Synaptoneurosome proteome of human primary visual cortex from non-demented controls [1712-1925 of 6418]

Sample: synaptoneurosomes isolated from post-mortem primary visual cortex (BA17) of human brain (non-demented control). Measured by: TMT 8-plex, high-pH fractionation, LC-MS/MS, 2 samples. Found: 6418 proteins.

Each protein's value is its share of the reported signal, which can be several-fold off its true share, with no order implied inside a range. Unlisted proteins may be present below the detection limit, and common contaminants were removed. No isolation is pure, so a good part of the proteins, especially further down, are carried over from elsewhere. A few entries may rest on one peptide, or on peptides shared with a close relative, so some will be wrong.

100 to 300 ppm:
• AARS2, Alanine--tRNA ligase, mitochondrial [Q5JTZ9]: known location: mitochondrion
• ABHD16A, Phosphatidylserine lipase ABHD16A [O95870]: known location: membrane
• ABI1, Abl interactor 1 [Q8IZP0]: known location: cytoplasm and nucleus
• ACAP2, Arf-GAP with coiled-coil, ANK repeat and PH domain-containing protein 2 [Q15057]: known location: cell membrane and endosome membrane
• ACO1, Cytoplasmic aconitate hydratase [P21399]: known location: cytoplasm and cytosol
• ACTR1B, Beta-centractin [P42025]: known location: cytoplasm and cytoskeleton
• AKT3, RAC-gamma serine/threonine-protein kinase [Q9Y243]: known location: nucleus and cytoplasm
• ANKRD29, Ankyrin repeat domain-containing protein 29 [Q8N6D5]
• ANXA1, Annexin A1 [P04083]: known location: nucleus and cytoplasm
• APBB1, Amyloid beta precursor protein binding family B member 1 [O00213]: known location: cell membrane and cytoplasm
• APOOL, MICOS complex subunit MIC27 [Q6UXV4]: known location: mitochondrion
• APPL2, DCC-interacting protein 13-beta [Q8NEU8]: known location: early endosome membrane and nucleus
• ARFGEF1, Brefeldin A-inhibited guanine nucleotide-exchange protein 1 [Q9Y6D6]: known location: cytoplasm and perinuclear region
• ARHGAP23, Rho GTPase-activating protein 23 [Q9P227]
• ARHGEF6, Rho guanine nucleotide exchange factor 6 [Q15052]: known location: cell projection and lamellipodium
• ARL8A, ADP-ribosylation factor-like protein 8A [Q96BM9]: known location: late endosome membrane and lysosome
• ARMC10, Armadillo repeat-containing protein 10 [Q8N2F6]: known location: endoplasmic reticulum and mitochondrion
• ARRB1, Beta-arrestin-1 [P49407]: known location: cytoplasm and nucleus
• ASPA, Aspartoacylase [P45381]: known location: cytoplasm and nucleus
• ASPH, Aspartyl/asparaginyl beta-hydroxylase [Q12797]: known location: endoplasmic reticulum and sarcoplasmic reticulum membrane
• ASS1, Argininosuccinate synthase [P00966]: known location: cytoplasm and cytosol
• ATG2B, Autophagy-related protein 2 homolog B [Q96BY7]: known location: preautophagosomal structure membrane and lipid droplet
• ATG3, Ubiquitin-like-conjugating enzyme ATG3 [Q9NT62]: known location: cytoplasm
• ATP13A1, Endoplasmic reticulum transmembrane helix translocase [Q9HD20]: known location: endoplasmic reticulum
• ATXN2L, Ataxin-2-like protein [Q8WWM7]: known location: membrane and cytoplasm
• BDH2, Dehydrogenase/reductase SDR family member 6 [Q9BUT1]: known location: cytoplasm
• BROX, BRO1 domain-containing protein BROX [Q5VW32]: known location: nucleus
• BTN3A3, Butyrophilin subfamily 3 member A3 [O00478]: known location: cell membrane
• C2orf69, Mitochondrial protein C2orf69 [Q8N8R5]: known location: mitochondrion
• CAB39L, Calcium-binding protein 39-like [Q9H9S4]
• CACNA1C, Voltage-dependent L-type calcium channel subunit alpha-1C [Q13936]: known location: cell membrane and sarcolemma
• CACNG2, Voltage-dependent calcium channel gamma-2 subunit [Q9Y698]: known location: membrane and synapse
• CAMSAP1, Calmodulin-regulated spectrin-associated protein 1 [Q5T5Y3]: known location: cytoplasm and cytoskeleton
• CAMSAP2, Calmodulin-regulated spectrin-associated protein 2 [Q08AD1]: known location: cytoplasm and cytoskeleton
• CAND2, Cullin-associated NEDD8-dissociated protein 2 [O75155]: known location: nucleus
• CAPS, Calcyphosin [Q13938]: known location: cytoplasm
• CARM1, Histone-arginine methyltransferase CARM1 [Q86X55]: known location: nucleus and cytoplasm
• CC2D1B, Coiled-coil and C2 domain-containing protein 1B [Q5T0F9]: known location: nucleus
• CCNY, Cyclin-Y [Q8ND76]: known location: cell membrane and nucleus
• CD55, Complement decay-accelerating factor [P08174]: known location: cell membrane and secreted
• CDH13, Cadherin-13 [P55290]: known location: cell membrane and cytoplasm
• CHDH, Choline dehydrogenase, mitochondrial [Q8NE62]: known location: mitochondrion
• CHGA, Chromogranin-A [P10645]: known location: secreted and cytoplasmic vesicle
• CHM, Rab proteins geranylgeranyltransferase component A 1 [P24386]: known location: cytoplasm and cytosol
• CNOT1, CCR4-NOT transcription complex subunit 1 [A5YKK6]: known location: cytoplasm and p-body
• COPB1, Coatomer subunit beta [P53618]: known location: cytoplasm and Golgi
• COTL1, Coactosin-like protein [Q14019]: known location: cytoplasm and cytoskeleton
• CPPED1, Serine/threonine-protein phosphatase CPPED1 [Q9BRF8]: known location: cytoplasm
• CPT1A, Carnitine O-palmitoyltransferase 1, liver isoform [P50416]: known location: mitochondrion
• CXADR, Coxsackievirus and adenovirus receptor [P78310]: known location: cell membrane and basolateral cell membrane
• DAB2IP, Disabled homolog 2-interacting protein [Q5VWQ8]: known location: cytoplasm and cell membrane
• DDX19A, ATP-dependent RNA helicase DDX19A [Q9NUU7]: known location: cytoplasm and nucleus
• DDX5, Probable ATP-dependent RNA helicase DDX5 [P17844]: known location: nucleus and nucleolus
• DGKQ, Diacylglycerol kinase theta [P52824]: known location: cytoplasm and cytosol
• DLGAP2, Disks large-associated protein 2 [Q9P1A6]: known location: cell membrane and postsynaptic density
• DNAJB6, DnaJ homolog subfamily B member 6 [O75190]: known location: cytoplasm and perinuclear region
• DNAJC19, Mitochondrial import inner membrane translocase subunit TIM14 [Q96DA6]: known location: mitochondrion
• DTYMK, Thymidylate kinase [P23919]
• EIF2A, Eukaryotic translation initiation factor 2A [Q9BY44]
• ESD, S-formylglutathione hydrolase [P10768]: known location: cytoplasm and cytoplasmic vesicle
• FAM171B, Protein FAM171B [Q6P995]: known location: cytoplasmic granule and membrane
• FDPS, Farnesyl pyrophosphate synthase [P14324]: known location: cytoplasm
• FERMT2, Fermitin family homolog 2 [Q96AC1]: known location: cytoplasm and cell cortex
• FGB, Fibrinogen beta chain [P02675]: known location: secreted
• FIS1, Mitochondrial fission 1 protein [Q9Y3D6]: known location: mitochondrion and peroxisome
• FKBP8, Peptidyl-prolyl cis-trans isomerase FKBP8 [Q14318]: known location: mitochondrion
• FMN2, Formin-2 [Q9NZ56]: known location: cytoplasm and cytoskeleton
• FSD1, Fibronectin type III and SPRY domain-containing protein 1 [Q9BTV5]: known location: cytoplasm and cytoskeleton
• FSD1L, FSD1-like protein [Q9BXM9]
• GATM, Glycine amidinotransferase, mitochondrial [P50440]: known location: mitochondrion and cytoplasm
• GGA3, ADP-ribosylation factor-binding protein GGA3 [Q9NZ52]: known location: Golgi and endosome membrane
• GLG1, Golgi apparatus protein 1 [Q92896]: known location: Golgi and cytoplasm
• GNAI1, Guanine nucleotide-binding protein G(i) subunit alpha-1 [P63096]: known location: nucleus and cytoplasm
• GNG13, Guanine nucleotide-binding protein G(I)/G(S)/G(O) subunit gamma-13 [Q9P2W3]: known location: cell membrane
• GNG7, Guanine nucleotide-binding protein G(I)/G(S)/G(O) subunit gamma-7 [O60262]: known location: cell membrane
• GOPC, Golgi-associated PDZ and coiled-coil motif-containing protein [Q9HD26]: known location: cytoplasm and Golgi
• GSTM1, Glutathione S-transferase Mu 1 [P09488]: known location: cytoplasm
• GYG1, Glycogenin-1 [P46976]: known location: cytoplasm and nucleus
• HCN2, Potassium/sodium hyperpolarization-activated cyclic nucleotide-gated channel 2 [Q9UL51]: known location: cell membrane
• HIBADH, 3-hydroxyisobutyrate dehydrogenase, mitochondrial [P31937]: known location: mitochondrion
• HNRNPL, Heterogeneous nuclear ribonucleoprotein L [P14866]: known location: nucleus and nucleoplasm
• HNRNPU, Heterogeneous nuclear ribonucleoprotein U [Q00839]: known location: nucleus and chromosome
• HYCC2, Hyccin 2 [Q8IXS8]: known location: cytoplasm and cytosol
• IGBP1/IGBP1C, Immunoglobulin-binding protein 1 [P78318]: known location: cytoplasm
• IGSF21, Immunoglobulin superfamily member 21 [Q96ID5]: known location: postsynaptic cell membrane
• INPP1, Inositol polyphosphate 1-phosphatase [P49441]
• IRGQ, Immunity-related GTPase family Q protein [Q8WZA9]: known location: lysosome and cytoplasmic vesicle
• JUP, Junction plakoglobin [P14923]: known location: cell junction and adherens junction
• KCNMA1, Calcium-activated potassium channel subunit alpha-1 [D5MRH1]
• KLC4, Kinesin light chain 4 [Q9NSK0]: known location: cytoplasm and cytoskeleton
• L2HGDH, L-2-hydroxyglutarate dehydrogenase, mitochondrial [Q9H9P8]: known location: mitochondrion
• LCMT1, Leucine carboxyl methyltransferase 1 [Q9UIC8]
• LGALS3, Galectin-3 [P17931]: known location: cytoplasm and nucleus
• LHPP, Phospholysine phosphohistidine inorganic pyrophosphate phosphatase [Q9H008]: known location: cytoplasm and nucleus
• LINGO1, Leucine-rich repeat and immunoglobulin-like domain-containing nogo receptor-interacting protein 1 [Q96FE5]: known location: cell membrane
• LMNA, Prelamin-A/C [P02545]: known location: nucleus and nucleoplasm
• LNPK, Endoplasmic reticulum junction formation protein lunapark [Q9C0E8]: known location: endoplasmic reticulum
• MAGED2, Melanoma-associated antigen D2 [Q9UNF1]
• MAP1LC3A, Microtubule-associated protein 1 light chain 3 alpha [Q9H492]: known location: cytoplasmic vesicle and autophagosome membrane
• MAP3K5, Mitogen-activated protein kinase kinase kinase 5 [Q99683]: known location: cytoplasm and endoplasmic reticulum
• MARK3, MAP/microtubule affinity-regulating kinase 3 [P27448]: known location: cell membrane and cell projection
• MLYCD, Malonyl-CoA decarboxylase, mitochondrial [O95822]: known location: cytoplasm and mitochondrion
• MRPL11, Large ribosomal subunit protein uL11m [Q9Y3B7]: known location: mitochondrion
• MTHFD1L, Monofunctional C1-tetrahydrofolate synthase, mitochondrial [Q6UB35]: known location: mitochondrion
• MTMR10, Myotubularin-related protein 10 [Q9NXD2]
• NAGK, N-acetyl-D-glucosamine kinase [Q9UJ70]
• NCKIPSD, NCK-interacting protein with SH3 domain [Q9NZQ3]: known location: nucleus
• NCOA7, Nuclear receptor coactivator 7 [Q8NI08]: known location: nucleus
• NDEL1, Nuclear distribution protein nudE-like 1 [Q9GZM8]: known location: cytoplasm and cytoskeleton
• NDUFA8, NADH dehydrogenase [ubiquinone] 1 alpha subcomplex subunit 8 [P51970]: known location: mitochondrion
• NDUFB4, NADH dehydrogenase [ubiquinone] 1 beta subcomplex subunit 4 [O95168]: known location: mitochondrion
• NECTIN1, Nectin-1 [Q15223]: known location: cell membrane and cell junction
• NOVA1, RNA-binding protein Nova-1 [P51513]: known location: nucleus
• NPTXR, Neuronal pentraxin receptor [O95502]: known location: membrane
• NRN1, Neuritin [Q9NPD7]: known location: cell membrane and synapse
• NT5C2, Cytosolic purine 5'-nucleotidase [P49902]: known location: cytoplasm and cytosol
• NUAK1, NUAK family SNF1-like kinase 1 [O60285]: known location: nucleus and cytoplasm
• NUDT5, ADP-sugar pyrophosphatase [Q9UKK9]: known location: nucleus
• OCIAD1, OCIA domain-containing protein 1 [Q9NX40]: known location: endosome
• OSBPL6, Oxysterol-binding protein-related protein 6 [Q9BZF3]: known location: cytoplasm and cytosol
• PALM2AKAP2, PALM2-AKAP2 fusion protein [Q9Y2D5]: known location: apical cell membrane
• PCK2, PCK2 protein [Q6IB91]
• PDAP1, 28 kDa heat- and acid-stable phosphoprotein [Q13442]
• PECI, PECI protein [Q6IBN4]
• PFDN5, Prefoldin subunit 5 [Q99471]: known location: nucleus and cytoplasm
• PITHD1, PITH domain-containing protein 1 [Q9GZP4]: known location: cytoplasm
• PITPNM1, Membrane-associated phosphatidylinositol transfer protein 1 [O00562]: known location: cytoplasm and Golgi
• PLA2G6, 85/88 kDa calcium-independent phospholipase A2 [O60733]: known location: cytoplasm and cell membrane
• PLEKHA1, Pleckstrin homology domain-containing family A member 1 [Q9HB21]: known location: cytoplasm and cell membrane
• PLEKHB1, Pleckstrin homology domain-containing family B member 1 [F5GZH3]
• PPP6R2, Serine/threonine-protein phosphatase 6 regulatory subunit 2 [O75170]: known location: cytoplasm
• PPT1, Palmitoyl-protein thioesterase 1 [P50897]: known location: lysosome and secreted
• PRKAG1, 5'-AMP-activated protein kinase subunit gamma-1 [P54619]
• PRUNE2, Prune homolog 2 [D6RTK6]
• PSMA3, Proteasome subunit alpha type-3 [P25788]: known location: cytoplasm and nucleus
• PSMD8, 26S proteasome non-ATPase regulatory subunit 8 [P48556]
• PTCD1, Pentatricopeptide repeat-containing protein 1, mitochondrial [O75127]: known location: mitochondrion
• PTGDS, Prostaglandin-H2 D-isomerase [P41222]: known location: rough endoplasmic reticulum and nucleus
• PTGR3, Prostaglandin reductase 3 [Q8N4Q0]: known location: peroxisome
• PTK2, Focal adhesion kinase 1 [Q05397]: known location: cell junction and focal adhesion
• PTPN9, Tyrosine-protein phosphatase non-receptor type 9 [P43378]: known location: cytoplasm
• PTPRN, Receptor-type tyrosine-protein phosphatase-like N [Q16849]: known location: membrane and cytoplasmic vesicle
• RAB19, Ras-related protein Rab-19 [A4D1S5]: known location: cell membrane
• RAB24, Ras-related protein Rab-24 [Q969Q5]: known location: cytoplasm and cytosol
• RAB3C, Ras-related protein Rab-3C [Q96E17]: known location: cell membrane
• RANBP6, Ran-binding protein 6 [O60518]: known location: cytoplasm and nucleus
• RBSN, Rabenosyn-5 [Q9H1K0]: known location: cell membrane and early endosome membrane
• RDH11, Retinol dehydrogenase 11 [Q8TC12]: known location: endoplasmic reticulum
• RDH14, Retinol dehydrogenase 14 [Q9HBH5]
• REPS2, RalBP1-associated Eps domain-containing protein 2 [Q8NFH8]: known location: cytoplasm
• RIDA, 2-iminobutanoate/2-iminopropanoate deaminase [P52758]: known location: cytoplasm and nucleus
• RILPL1/RILPL2, RILP-like protein 1 [Q5EBL4]: known location: cytoplasm and cytosol
• RPL10, Large ribosomal subunit protein uL16 [P27635]: known location: cytoplasm
• RPL27, Large ribosomal subunit protein eL27 [P61353]: known location: cytoplasm and cytosol
• RPL7A, Large ribosomal subunit protein eL8 [P62424]: known location: cytoplasm
• RPS10-NUDT3, RPS10-NUDT3 readthrough [A0A1W2PQS6]
• RPS9, Small ribosomal subunit protein uS4 [P46781]: known location: cytoplasm and nucleus
• RSU1, Ras suppressor protein 1 [Q15404]
• RTKN, Rhotekin [Q9BST9]
• SCFD1, Sec1 family domain-containing protein 1 [Q8WVM8]: known location: cytoplasm and endoplasmic reticulum
• SCN1A, Sodium channel protein type 1 subunit alpha [P35498]: known location: cell membrane
• SCN8A, Sodium channel protein type 8 subunit alpha [Q9UQD0]: known location: cell membrane and cell projection
• SCYL1, N-terminal kinase-like protein [Q96KG9]: known location: cytoplasm and cytoskeleton
• SEC13, Protein SEC13 homolog [P55735]: known location: cytoplasmic vesicle and copii-coated vesicle membrane
• SEC22B, Vesicle-trafficking protein SEC22b [O75396]: known location: endoplasmic reticulum and Golgi
• SEC23A, Protein transport protein Sec23A [Q15436]: known location: cytoplasmic vesicle and copii-coated vesicle membrane
• SERPINB6, Serpin B6 [P35237]: known location: cytoplasm
• SFPQ, Splicing factor, proline- and glutamine-rich [P23246]: known location: nucleus and cytoplasm
• SH3GLB1, Endophilin-B1 [Q9Y371]: known location: cytoplasm and Golgi
• SH3PXD2A, SH3 and PX domain-containing protein 2A [Q5TCZ1]: known location: cytoplasm and cell projection
• SLC1A4, Neutral amino acid transporter A [P43007]: known location: membrane and melanosome
• SLC24A2, Sodium/potassium/calcium exchanger 2 [Q9UI40]: known location: cell membrane
• SLC25A13, Electrogenic aspartate/glutamate antiporter SLC25A13, mitochondrial [Q9UJS0]: known location: mitochondrion
• SLC25A23, Mitochondrial adenyl nucleotide antiporter SLC25A23 [Q9BV35]: known location: mitochondrion
• SLC2A13, Proton myo-inositol cotransporter [Q96QE2]: known location: cell membrane
• SLC7A14, Solute carrier family 7 member 14 [Q8TBB6]: known location: lysosome
• SMAP1, Stromal membrane-associated protein 1 [Q8IYB5]: known location: cell membrane
• SORL1, Sortilin-related receptor [Q92673]: known location: Golgi and endosome membrane
• SRPRB, Signal recognition particle receptor subunit beta [Q9Y5M8]: known location: endoplasmic reticulum
• SSBP1, Single-stranded DNA-binding protein, mitochondrial [Q04837]: known location: mitochondrion
• STK38L, Serine/threonine-protein kinase 38-like [Q9Y2H1]: known location: cytoplasm and cytoskeleton
• STMN2, Stathmin-2 [Q93045]: known location: cytoplasm and perinuclear region
• TAB1, TGF-beta-activated kinase 1 and MAP3K7-binding protein 1 [Q15750]: known location: cytoplasm and cytosol
• TBC1D15, TBC1 domain family member 15 [Q8TC07]: known location: cytoplasm
• TBK1, Serine/threonine-protein kinase TBK1 [Q9UHD2]: known location: cytoplasm
• TFRC, Transferrin receptor protein 1 [P02786]: known location: cell membrane and melanosome
• TIMM13, Mitochondrial import inner membrane translocase subunit Tim13 [Q9Y5L4]: known location: mitochondrion
• TIMM8A, Mitochondrial import inner membrane translocase subunit Tim8 A [O60220]: known location: mitochondrion
• TIMM9, Mitochondrial import inner membrane translocase subunit Tim9 [Q9Y5J7]: known location: mitochondrion
• TKFC, Triokinase/FMN cyclase [Q3LXA3]
• TMEM163, Transmembrane protein 163 [Q8TC26]: known location: cytoplasmic vesicle and secretory vesicle
• TMLHE, Trimethyllysine dioxygenase, mitochondrial [Q9NVH6]: known location: mitochondrion
• TNPO3, Transportin-3 [Q9Y5L0]: known location: nucleus and cytoplasm
• TOM1L2, TOM1-like protein 2 [Q6ZVM7]
• TOMM22, Mitochondrial import receptor subunit TOM22 homolog [Q9NS69]: known location: mitochondrion
• TPD52L2, Tumor protein D54 [O43399]
• TPRG1L, Tumor protein p63-regulated gene 1-like protein [Q5T0D9]: known location: cytoplasmic vesicle and secretory vesicle
• TRIM32, E3 ubiquitin-protein ligase TRIM32 [Q13049]: known location: cytoplasm and mitochondrion
• TUBA8, Tubulin alpha-8 chain [Q9NY65]: known location: cytoplasm and cytoskeleton
• TWF2, Twinfilin-2 [Q6IBS0]: known location: cytoplasm and cytoskeleton
• UBE2K, Ubiquitin-conjugating enzyme E2 K [P61086]: known location: cytoplasm
• UBE3A, Ubiquitin-protein ligase E3A [Q05086]: known location: cytoplasm and nucleus
• UBR1, E3 ubiquitin-protein ligase UBR1 [Q8IWV7]: known location: cytoplasm and cytosol
• UQCR10, Cytochrome b-c1 complex subunit 9 [Q9UDW1]: known location: mitochondrion
• UQCRQ, Cytochrome b-c1 complex subunit 8 [O14949]: known location: mitochondrion
• UTRN, Utrophin [P46939]: known location: postsynaptic cell membrane and cytoplasm
• VPS33A, Vacuolar protein sorting-associated protein 33A [Q96AX1]: known location: cytoplasmic vesicle and late endosome membrane
• VPS39, Vam6/Vps39-like protein [Q96JC1]: known location: cytoplasm and lysosome
• WDFY1, WD repeat and FYVE domain-containing protein 1 [Q8IWB7]: known location: early endosome
• WDR13, WD repeat-containing protein 13 [Q9H1Z4]: known location: nucleus
• WDR17, WD repeat-containing protein 17 [Q8IZU2]
• WFS1, Wolframin [O76024]: known location: endoplasmic reticulum and cytoplasmic vesicle
• YARS2, Tyrosine--tRNA ligase, mitochondrial [Q9Y2Z4]: known location: mitochondrion
• ZFYVE1, Zinc finger FYVE domain-containing protein 1 [Q9HBF4]: known location: Golgi and endoplasmic reticulum